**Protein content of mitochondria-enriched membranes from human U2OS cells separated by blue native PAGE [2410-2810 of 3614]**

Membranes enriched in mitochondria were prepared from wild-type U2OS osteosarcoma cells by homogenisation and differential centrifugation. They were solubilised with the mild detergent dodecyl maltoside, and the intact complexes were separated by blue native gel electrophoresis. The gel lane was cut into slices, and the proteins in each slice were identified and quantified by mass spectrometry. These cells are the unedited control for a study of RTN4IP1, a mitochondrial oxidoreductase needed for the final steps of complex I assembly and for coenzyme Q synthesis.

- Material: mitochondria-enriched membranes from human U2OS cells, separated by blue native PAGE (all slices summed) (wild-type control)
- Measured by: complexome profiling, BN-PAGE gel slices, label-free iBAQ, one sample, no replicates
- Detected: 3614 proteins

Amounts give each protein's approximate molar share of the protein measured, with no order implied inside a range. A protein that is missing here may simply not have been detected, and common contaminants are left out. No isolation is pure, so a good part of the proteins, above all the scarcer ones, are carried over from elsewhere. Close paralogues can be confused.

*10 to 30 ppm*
Gene name	Protein id	Name
ABCB1	P08183	ATP-dependent translocase ABCB1
ABCB8	Q9NUT2	Mitochondrial potassium channel ATP-binding subunit
ABCF1	Q8NE71	ATP-binding cassette sub-family F member 1
ABCF3	Q9NUQ8	ATP-binding cassette sub-family F member 3
ABI1	Q8IZP0	Abl interactor 1
ACYP1	P07311	Acylphosphatase-1
ADCK5	Q3MIX3	Uncharacterized aarF domain-containing protein kinase 5
ADCY3	O60266	Adenylate cyclase type 3
ADPGK	Q9BRR6	ADP-dependent glucokinase
AKAP12	Q02952	A-kinase anchor protein 12
ALKBH5	Q6P6C2	RNA demethylase ALKBH5
AP2A2	O94973	AP-2 complex subunit alpha-2
APP	P05067	Amyloid-beta precursor protein
ARFGAP3	Q9NP61	ADP-ribosylation factor GTPase-activating protein 3
ARG1	P05089	Arginase-1
ARPC1A	Q92747	Actin-related protein 2/3 complex subunit 1A
ATP11C	Q8NB49	Phospholipid-transporting ATPase IG
ATP13A2	Q9NQ11	Polyamine-transporting ATPase 13A2
ATP1A3	P13637	Sodium/potassium-transporting ATPase subunit alpha-3
ATP7A	Q04656	Copper-transporting ATPase 1
ATP9A	O75110	Probable phospholipid-transporting ATPase IIA
ATXN2	Q99700	Ataxin-2
AVL9	Q8NBF6	Late secretory pathway protein AVL9 homolog
BCAT1	P54687	Branched-chain-amino-acid aminotransferase, cytosolic
BCL2L12	Q9HB09	Bcl-2-like protein 12
BMPR1A/BMPR1B	P36894	Bone morphogenetic protein receptor type-1A
BOLA2	Q9H3K6	BolA-like protein 2
BTN2A1	Q7KYR7	Butyrophilin subfamily 2 member A1
C2CD5	Q86YS7	C2 domain-containing protein 5
C2orf69	Q8N8R5	Mitochondrial protein C2orf69
CADM3	Q8N126	Cell adhesion molecule 3
CALHM5	Q8N5C1	Calcium homeostasis modulator protein 5
CAP2	P40123	Adenylyl cyclase-associated protein 2
CAPN5	O15484	Calpain-5
CARS1	P49589	Cysteine--tRNA ligase, cytoplasmic
CCAR2	Q8N163	Cell cycle and apoptosis regulator protein 2
CD55	P08174	Complement decay-accelerating factor
CDC42EP1	Q00587	Cdc42 effector protein 1
CELF1	Q92879	CUGBP Elav-like family member 1
CENPF	P49454	Centromere protein F
CHRAC1	Q9NRG0	Chromatin accessibility complex protein 1
CIT	O14578	Citron Rho-interacting kinase
CLCN5	P51795	H(+)/Cl(-) exchange transporter 5
CLEC11A	Q9Y240	C-type lectin domain family 11 member A
CLN3	Q13286	Battenin
CLN8	Q9UBY8	Protein CLN8
COASY	Q13057	Bifunctional coenzyme A synthase
COPS5	Q92905	COP9 signalosome complex subunit 5
COPZ1	P61923	Coatomer subunit zeta-1
COX11	Q9Y6N1	Cytochrome c oxidase assembly protein COX11, mitochondrial
COX15	Q7KZN9	Heme A synthase COX15
CPD	O75976	Carboxypeptidase D
CPLANE1	Q9H799	Ciliogenesis and planar polarity effector 1
CPNE1	Q99829	Copine-1
CPSF2	Q9P2I0	Cleavage and polyadenylation specificity factor subunit 2
CRELD2	Q6UXH1	Protein disulfide isomerase CRELD2
CRK	P46108	Adapter molecule crk
CSNK1A1	P48729	Casein kinase I isoform alpha
CSTF2/CSTF2T	P33240	Cleavage stimulation factor subunit 2
CTBP2	P56545	C-terminal-binding protein 2
CTTNBP2NL	Q9P2B4	CTTNBP2 N-terminal-like protein
CYB561	P49447	Transmembrane ascorbate-dependent reductase CYB561
CYTH3/CYTH2	O43739	Cytohesin-3
DAPK3	O43293	Death-associated protein kinase 3
DBNL	Q9UJU6	Drebrin-like protein
DBR1	Q9UK59	Lariat debranching enzyme
DCAKD	Q8WVC6	Dephospho-CoA kinase domain-containing protein
DCP1A	Q9NPI6	mRNA-decapping enzyme 1A
DCUN1D3	Q8IWE4	DCN1-like protein 3
DDAH2	O95865	Putative hydrolase DDAH2
DDX17	Q92841	Probable ATP-dependent RNA helicase DDX17
DDX20	Q9UHI6	Probable ATP-dependent RNA helicase DDX20
DHTKD1	Q96HY7	2-oxoadipate dehydrogenase complex component E1
DIAPH1	O60610	Protein diaphanous homolog 1
DNAJC13	O75165	DnaJ homolog subfamily C member 13
DPP9	Q86TI2	Dipeptidyl peptidase 9
DSP	P15924	Desmoplakin
DST	Q03001	Dystonin
DYSF	O75923	Dysferlin
ECPAS	Q5VYK3	Proteasome adapter and scaffold protein ECM29
EDC4	Q6P2E9	Enhancer of mRNA-decapping protein 4
EFNB1	P98172	Ephrin-B1
EFR3A	Q14156	Protein EFR3 homolog A
EHBP1L1	Q8N3D4	EH domain-binding protein 1-like protein 1
EMC2	Q15006	ER membrane protein complex subunit 2
EMC4	Q5J8M3	ER membrane protein complex subunit 4
ENTPD5	O75356	Nucleoside diphosphate phosphatase ENTPD5
EPN1	Q9Y6I3	Epsin-1
EXOC1	Q9NV70	Exocyst complex component 1
EXOSC2	Q13868	Exosome complex component RRP4
FADS1	O60427	Acyl-CoA (8-3)-desaturase
FAM177A1	Q8N128	Protein FAM177A1
FAM185A	Q8N0U4	Protein FAM185A
FLVCR1	Q9Y5Y0	Choline/ethanolamine transporter FLVCR1
FMC1/LUC7L2	Q96HJ9	Protein FMC1 homolog
FOLR1	P15328	Folate receptor alpha
FTL	P02792	Ferritin light chain
FUT8	Q9BYC5	Alpha-(1,6)-fucosyltransferase
GCA	P28676	Grancalcin
GDAP2	Q9NXN4	Ganglioside-induced differentiation-associated protein 2
GHDC	Q8N2G8	GH3 domain-containing protein
GK/GK3	P32189	Glycerol kinase
GLTP	Q9NZD2	Glycolipid transfer protein
GMPPA	Q96IJ6	Mannose-1-phosphate guanylyltransferase regulatory subunit alpha
GOLGA2	Q08379	Golgin subfamily A member 2
GOLGA5	Q8TBA6	Golgin subfamily A member 5
GPHN	Q9NQX3	Gephyrin
GPS1	Q13098	COP9 signalosome complex subunit 1
GSPT1/GSPT2	P15170	Eukaryotic peptide chain release factor GTP-binding subunit ERF3A
GTF2I	P78347	General transcription factor II-I
HK2	P52789	Hexokinase-2
HNRNPH2	P55795	Heterogeneous nuclear ribonucleoprotein H2
HNRNPL	P14866	Heterogeneous nuclear ribonucleoprotein L
HNRNPM	P52272	Heterogeneous nuclear ribonucleoprotein M
HNRNPR	O43390	Heterogeneous nuclear ribonucleoprotein R
HOMER3	Q9NSC5	Homer protein homolog 3
HOOK3	Q86VS8	Protein Hook homolog 3
HSD17B8	Q92506	(3R)-3-hydroxyacyl-CoA dehydrogenase
HSPA12A	O43301	Heat shock 70 kDa protein 12A
IFI16	Q16666	Gamma-interferon-inducible protein 16
IGBP1	P78318	Immunoglobulin-binding protein 1
IGSF8	Q969P0	Immunoglobulin superfamily member 8
IL1RAP	Q9NPH3	Interleukin-1 receptor accessory protein
ILK	Q13418	Scaffold protein ILK
IPO4	Q8TEX9	Importin-4
IRF2BPL	Q9H1B7	Probable E3 ubiquitin-protein ligase IRF2BPL
ITSN2	Q9NZM3	Intersectin-2
KCNAB2	Q13303	Voltage-gated potassium channel subunit beta-2
KIF15	Q9NS87	Kinesin-like protein KIF15
KPNA3	O00505	Importin subunit alpha-4
L1CAM	P32004	Neural cell adhesion molecule L1
LAT	O43561	Linker for activation of T-cells family member 1
LMO7	Q8WWI1	LIM domain only protein 7
LPP	Q93052	Lipoma-preferred partner
LPXN	O60711	Leupaxin
LSG1	Q9H089	Large subunit GTPase 1 homolog
LSM14A	Q8ND56	Protein LSM14 homolog A
LTA4H	P09960	Leukotriene A-4 hydrolase
MAGT1	Q9H0U3	Dolichyl-diphosphooligosaccharide--protein glycosyltransferase subunit MAGT1
MAP1S	Q66K74	Microtubule-associated protein 1S
MAP2K1	Q02750	Dual specificity mitogen-activated protein kinase kinase 1
MAP2K3	P46734	Dual specificity mitogen-activated protein kinase kinase 3
MAP4K4	O95819	Mitogen-activated protein kinase kinase kinase kinase 4
MARK2	Q7KZI7	Serine/threonine-protein kinase MARK2
MCUR1	Q96AQ8	Mitochondrial calcium uniporter regulator 1
METTL15	A6NJ78	12S rRNA N(4)-cytidine methyltransferase METTL15
MFF	Q9GZY8	Mitochondrial fission factor
MIA3	Q5JRA6	Transport and Golgi organization protein 1 homolog
MICU1	Q9BPX6	Calcium uptake protein 1, mitochondrial
MPP1	Q00013	55 kDa erythrocyte membrane protein
MRE11	P49959	Double-strand break repair protein MRE11
MTAP	Q13126	S-methyl-5'-thioadenosine phosphorylase
MTREX	P42285	Exosome RNA helicase MTR4
MTRF1L	Q9UGC7	Peptide chain release factor 1-like, mitochondrial
MUL1	Q969V5	Mitochondrial ubiquitin ligase activator of NFKB 1
MVB12A	Q96EY5	Multivesicular body subunit 12A
MVK	Q03426	Mevalonate kinase
MYO6	Q9UM54	Unconventional myosin-VI
NARS1	O43776	Asparagine--tRNA ligase, cytoplasmic
NBAS	A2RRP1	NBAS subunit of NRZ tethering complex
NBN	O60934	Nibrin
NCBP2AS2	Q69YL0	Protein NCBP2AS2
NCKAP1	Q9Y2A7	Nck-associated protein 1
NCOR2	Q9Y618	Nuclear receptor corepressor 2
NDC80	O14777	Kinetochore protein NDC80 homolog
NDRG1	Q92597	Protein NDRG1
NDUFV3	P56181	NADH dehydrogenase [ubiquinone] flavoprotein 3, mitochondrial
NUDT6	P53370	Nucleoside diphosphate-linked moiety X motif 6
NUDT8	Q8WV74	Mitochondrial coenzyme A diphosphatase NUDT8
NUP43	Q8NFH3	Nucleoporin Nup43
NUP62	P37198	Nuclear pore glycoprotein p62
NXF1	Q9UBU9	Nuclear RNA export factor 1
P2RX4	Q99571	P2X purinoceptor 4
PAK2	Q13177	Serine/threonine-protein kinase PAK 2
PAPSS2	O95340	Bifunctional 3'-phosphoadenosine 5'-phosphosulfate synthase 2
PDCL3	Q9H2J4	Phosducin-like protein 3
PDHX	O00330	Pyruvate dehydrogenase protein X component, mitochondrial
PDK1	Q15118	[Pyruvate dehydrogenase (acetyl-transferring)] kinase isozyme 1, mitochondrial
PDK2	Q15119	[Pyruvate dehydrogenase (acetyl-transferring)] kinase isozyme 2, mitochondrial
PEPD	P12955	Xaa-Pro dipeptidase
PFAS	O15067	Phosphoribosylformylglycinamidine synthase
PFKL	P17858	ATP-dependent 6-phosphofructokinase, liver type
PGM2	Q96G03	Phosphopentomutase
PITHD1	Q9GZP4	PITH domain-containing protein 1
PKP2	Q99959	Plakophilin-2
PLCB3	Q01970	1-phosphatidylinositol 4,5-bisphosphate phosphodiesterase beta-3
PLEKHA5	Q9HAU0	Pleckstrin homology domain-containing family A member 5
PLIN2	Q99541	Perilipin-2
POLE3	Q9NRF9	DNA polymerase epsilon subunit 3
POLG	P54098	DNA polymerase subunit gamma-1
PPID	Q08752	Peptidyl-prolyl cis-trans isomerase D
PPM1F	P49593	Protein phosphatase 1F
PPP1R12A	O14974	Protein phosphatase 1 regulatory subunit 12A
PPP5C	P53041	Serine/threonine-protein phosphatase 5
PPTC7	Q8NI37	Protein phosphatase PTC7 homolog
PRKDC	P78527	DNA-dependent protein kinase catalytic subunit
PSAT1	Q9Y617	Phosphoserine aminotransferase
PSMB8	P28062	Proteasome subunit beta type-8
PSMB9	P28065	Proteasome subunit beta type-9
PSMD5	Q16401	26S proteasome non-ATPase regulatory subunit 5
PSMF1	Q92530	Proteasome inhibitor PI31 subunit
PTK2	Q05397	Focal adhesion kinase 1
PTPA	Q15257	Serine/threonine-protein phosphatase 2A activator
PTPN12	Q05209	Tyrosine-protein phosphatase non-receptor type 12
PTPRG	P23470	Receptor-type tyrosine-protein phosphatase gamma
PURB	Q96QR8	Transcriptional regulator protein Pur-beta
RAB12	Q6IQ22	Ras-related protein Rab-12
RAB15	P59190	Ras-related protein Rab-15
RAB33B/RAB33A	Q9H082	Ras-related protein Rab-33B
RAD50	Q92878	DNA repair protein RAD50
RASA3	Q14644	Ras GTPase-activating protein 3
RAVER1	Q8IY67	Ribonucleoprotein PTB-binding 1
RBM25	P49756	RNA-binding protein 25
RBM4	Q9BWF3	RNA-binding protein 4
RELA	Q04206	Transcription factor p65
RHOF	Q9HBH0	Rho-related GTP-binding protein RhoF
RIOX1	Q9H6W3	Ribosomal oxygenase 1
RNF213	Q63HN8	E3 ubiquitin-protein ligase RNF213
RPIA	P49247	Ribose-5-phosphate isomerase
RPL31	P62899	Large ribosomal subunit protein eL31
RPL4	P36578	Large ribosomal subunit protein uL4
RRAGD/RRAGC	Q9NQL2	Ras-related GTP-binding protein D
RTCA	O00442	RNA 3'-terminal phosphate cyclase
RTF2	Q9BY42	Replication termination factor 2
RUSF1	Q96GQ5	RUS family member 1
SCFD2	Q8WU76	Sec1 family domain-containing protein 2
SCRN2	Q96FV2	Secernin-2
SDF4	Q9BRK5	45 kDa calcium-binding protein
SDHAF3	Q9NRP4	Succinate dehydrogenase assembly factor 3, mitochondrial
SEC13	P55735	Protein SEC13 homolog
SEC24A	O95486	Protein transport protein Sec24A
SEC24B	O95487	Protein transport protein Sec24B
SEPTIN10	Q9P0V9	Septin-10
SEPTIN11	Q9NVA2	Septin-11
SF3A1	Q15459	Splicing factor 3A subunit 1
SF3B1	O75533	Splicing factor 3B subunit 1
SFXN5	Q8TD22	Sideroflexin-5
SGSH	P51688	N-sulphoglucosamine sulphohydrolase
SKIC8	Q9GZS3	Superkiller complex protein 8
SKP1	P63208	S-phase kinase-associated protein 1
SLC15A4	Q8N697	Solute carrier family 15 member 4
SLC16A7	O60669	Monocarboxylate transporter 2
SLC19A1	P41440	Reduced folate transporter
SLC25A46	Q96AG3	Mitochondrial outer membrane protein SLC25A46
SLC2A6	Q9UGQ3	Solute carrier family 2, facilitated glucose transporter member 6
SLC36A1	Q7Z2H8	Proton-coupled amino acid transporter 1
SLC37A3	Q8NCC5	Sugar phosphate exchanger 3
SLC38A9	Q8NBW4	Neutral amino acid transporter 9
SLC4A2	P04920	Anion exchange protein 2
SMAP2	Q8WU79	Stromal membrane-associated protein 2
SMARCC1	Q92922	SWI/SNF complex subunit SMARCC1
SMIM26	A0A096LP01	Small integral membrane protein 26
SMPD1	P17405	Sphingomyelin phosphodiesterase
SMTN	P53814	Smoothelin
SNRNP70	P08621	U1 small nuclear ribonucleoprotein 70 kDa
SNRPD2	P62316	Small nuclear ribonucleoprotein Sm D2
SNU13	P55769	NHP2-like protein 1
SNX17	Q15036	Sorting nexin-17
SNX27	Q96L92	Sorting nexin-27
SNX8	Q9Y5X2	Sorting nexin-8
SOAT1	P35610	Sterol O-acyltransferase 1
SPG21	Q9NZD8	Maspardin
SQOR	Q9Y6N5	Sulfide:quinone oxidoreductase, mitochondrial
SRC	P12931	Proto-oncogene tyrosine-protein kinase Src
SRI	P30626	Sorcin
SRSF1	Q07955	Serine/arginine-rich splicing factor 1
STARD7	Q9NQZ5	StAR-related lipid transfer protein 7, mitochondrial
STEAP2	Q8NFT2	Metalloreductase STEAP2
STK3	Q13188	Serine/threonine-protein kinase 3
STX16	O14662	Syntaxin-16
STX18	Q9P2W9	Syntaxin-18
SYMPK	Q92797	Symplekin
TBCE	Q15813	Tubulin-specific chaperone E
TGOLN2	O43493	Trans-Golgi network integral membrane protein 2
THEM6	Q8WUY1	Protein THEM6
THYN1	Q9P016	Thymocyte nuclear protein 1
TIPRL	O75663	TIP41-like protein
TLCD4	Q96MV1	TLC domain-containing protein 4
TMEM120A	Q9BXJ8	Transmembrane protein 120A
TMEM214	Q6NUQ4	Transmembrane protein 214
TMEM63B	Q5T3F8	Mechanosensitive cation channel TMEM63B
TMOD3	Q9NYL9	Tropomodulin-3
TPR	P12270	Nucleoprotein TPR
TRA2B	P62995	Transformer-2 protein homolog beta
TRAF1	Q13077	TNF receptor-associated factor 1
TRAPPC5	Q8IUR0	Trafficking protein particle complex subunit 5
TTC1	Q99614	Tetratricopeptide repeat protein 1
TXNL1	O43396	Thioredoxin-like protein 1
TXNL4B	Q9NX01	Thioredoxin-like protein 4B
UAP1	Q16222	UDP-N-acetylhexosamine pyrophosphorylase
UBA3	Q8TBC4	NEDD8-activating enzyme E1 catalytic subunit
UBA6	A0AVT1	Ubiquitin-like modifier-activating enzyme 6
UBE2M	P61081	NEDD8-conjugating enzyme Ubc12
UBE2S	Q16763	Ubiquitin-conjugating enzyme E2 S
UBE2Z	Q9H832	Ubiquitin-conjugating enzyme E2 Z
UBIAD1	Q9Y5Z9	UbiA prenyltransferase domain-containing protein 1
UBQLN4	Q9NRR5	Ubiquilin-4
UBTD2/UBTD1	Q8WUN7	Ubiquitin domain-containing protein 2
USP33	Q8TEY7	Ubiquitin carboxyl-terminal hydrolase 33
VAC14	Q08AM6	Protein VAC14 homolog
VMA12	Q8N511	Vacuolar ATPase assembly protein VMA12
VSIG8	P0DPA2	V-set and immunoglobulin domain-containing protein 8
WASF2	Q9Y6W5	Actin-binding protein WASF2
WFS1	O76024	Wolframin
WWOX	Q9NZC7	WW domain-containing oxidoreductase
YIPF6	Q96EC8	Protein YIPF6
ZDHHC3	Q9NYG2	Palmitoyltransferase ZDHHC3
ZNF207	O43670	BUB3-interacting and GLEBS motif-containing protein ZNF207

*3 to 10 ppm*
Gene	Protein id	Protein name
AAAS	Q9NRG9	Aladin
AAMP	Q13685	Angio-associated migratory cell protein
ABHD12	Q8N2K0	Lysophosphatidylserine lipase ABHD12
ABHD16A	O95870	Phosphatidylserine lipase ABHD16A
ACTL6A	O96019	Actin-like protein 6A
ACTN2	P35609	Alpha-actinin-2
ADAM9	A0A7I2V3C1	ADAM metallopeptidase domain 9
ANTKMT	Q9BQD7	Adenine nucleotide translocase lysine N-methyltransferase
AP3S1	Q92572	AP-3 complex subunit sigma-1
ARHGEF2	Q92974	Rho guanine nucleotide exchange factor 2
ATG3	Q9NT62	Ubiquitin-like-conjugating enzyme ATG3
BAG3	O95817	BAG family molecular chaperone regulator 3
BIN1	O00499	Myc box-dependent-interacting protein 1
CALCOCO2	Q13137	Calcium-binding and coiled-coil domain-containing protein 2
CAPN7	Q9Y6W3	Calpain-7
CCN1	O00622	CCN family member 1
CCZ1B/CCZ1	P86790	Vacuolar fusion protein CCZ1 homolog B
CEP43/TAGAP	O95684	Centrosomal protein 43
CIB1	Q99828	Calcium and integrin-binding protein 1
CST1/CST4	P01037	Cystatin-SN
CYP20A1	Q6UW02	Cytochrome P450 20A1
DFFA	O00273	DNA fragmentation factor subunit alpha
DIS3	Q9Y2L1	Exosome complex exonuclease RRP44
DNAJA2	O60884	DnaJ homolog subfamily A member 2
EEPD1	Q7L9B9	Endonuclease/exonuclease/phosphatase family domain-containing protein 1
ENG	P17813	Endoglin
EPB41L5	Q9HCM4	Band 4.1-like protein 5
EPS8L2	Q9H6S3	Epidermal growth factor receptor kinase substrate 8-like protein 2
ERLEC1	Q96DZ1	Endoplasmic reticulum lectin 1
FAM171A1	Q5VUB5	Protein FAM171A1
FARSB	Q9NSD9	Phenylalanine--tRNA ligase beta subunit
FGFR3/FGFR1	P22607	Fibroblast growth factor receptor 3
FLRT2	O43155	Leucine-rich repeat transmembrane protein FLRT2
FSTL1	Q12841	Follistatin-related protein 1
G6PC3	Q9BUM1	Glucose-6-phosphatase 3
GBE1	Q04446	1,4-alpha-glucan-branching enzyme
GCLM	P48507	Glutamate--cysteine ligase regulatory subunit
GGCX	P38435	Vitamin K-dependent gamma-carboxylase
HEG1	Q9ULI3	Protein HEG homolog 1
HHAT	Q5VTY9	Protein-cysteine N-palmitoyltransferase HHAT
IFT27	Q9BW83	Intraflagellar transport protein 27 homolog
ISCA1	Q9BUE6	Iron-sulfur cluster assembly 1 homolog, mitochondrial
ITCH	Q96J02	E3 ubiquitin-protein ligase Itchy homolog
ITPR3	Q14573	Inositol 1,4,5-trisphosphate-gated calcium channel ITPR3
LARP7	A0A8I5KYN2	La-related protein 7
LDAH	Q9H6V9	Lipid droplet-associated hydrolase
LRRC8A	Q8IWT6	Volume-regulated anion channel subunit LRRC8A
MAGEB2	O15479	Melanoma-associated antigen B2
MLH1	P40692	DNA mismatch repair protein Mlh1
MROH1	Q8NDA8	Maestro heat-like repeat-containing protein family member 1
MYO19	Q96H55	Unconventional myosin-XIX
NAGLU	P54802	Alpha-N-acetylglucosaminidase
NCAPH	Q15003	Condensin complex subunit 2
NECTIN3	Q9NQS3	Nectin-3
NELFB	Q8WX92	Negative elongation factor B
NPR2	P20594	Atrial natriuretic peptide receptor 2
NT5C2	P49902	Cytosolic purine 5'-nucleotidase
NUF2	Q9BZD4	Kinetochore protein Nuf2
NUP160	Q12769	Nuclear pore complex protein Nup160
NUP214	P35658	Nuclear pore complex protein Nup214
OGA	O60502	Protein O-GlcNAcase
PACSIN3	Q9UKS6	Protein kinase C and casein kinase substrate in neurons protein 3
PBXIP1	Q96AQ6	Pre-B-cell leukemia transcription factor-interacting protein 1
PEA15	B1AKZ5	Proliferation and apoptosis adaptor protein 15
PIP4K2B	P78356	Phosphatidylinositol 5-phosphate 4-kinase type-2 beta
PKP3	Q9Y446	Plakophilin-3
PMVK	Q15126	Phosphomevalonate kinase
POMGNT2	Q8NAT1	Protein O-linked-mannose beta-1,4-N-acetylglucosaminyltransferase 2
PPP1R16A	Q96I34	Protein phosphatase 1 regulatory subunit 16A
PRPF40A	O75400	Pre-mRNA-processing factor 40 homolog A
PTPRJ	Q12913	Receptor-type tyrosine-protein phosphatase eta
RAB2B	Q8WUD1	Ras-related protein Rab-2B
RHOBTB3	O94955	Rho-related BTB domain-containing protein 3
RNPEP	Q9H4A4	Aminopeptidase B
ROBO1	Q9Y6N7	Roundabout homolog 1
SFPQ	P23246	Splicing factor, proline- and glutamine-rich
SHKBP1	Q8TBC3	SH3KBP1-binding protein 1
SLC25A16	P16260	Solute carrier family 25 member 16
SLC25A25	Q6KCM7	Mitochondrial adenyl nucleotide antiporter SLC25A25
SLC38A10	Q9HBR0	Solute carrier family 38 member 10
SNRPA1	P09661	U2 small nuclear ribonucleoprotein A'
STAT3	P40763	Signal transducer and activator of transcription 3
TAOK1	Q7L7X3	Serine/threonine-protein kinase TAO1
TBCD	Q9BTW9	Tubulin-specific chaperone D
THEM4	Q5T1C6	Acyl-coenzyme A thioesterase THEM4
TKFC	Q3LXA3	Triokinase/FMN cyclase
TMTC3	Q6ZXV5	Protein O-mannosyl-transferase TMTC3
TRAPPC13	A5PLN9	Trafficking protein particle complex subunit 13
TUBGCP2	Q9BSJ2	Gamma-tubulin complex component 2
TUSC3	Q13454	Dolichyl-diphosphooligosaccharide--protein glycosyltransferase subunit TUSC3
VPS26C	O14972	Vacuolar protein sorting-associated protein 26C
XRCC1	P18887	DNA repair protein XRCC1
ZNF598	Q86UK7	E3 ubiquitin-protein ligase ZNF598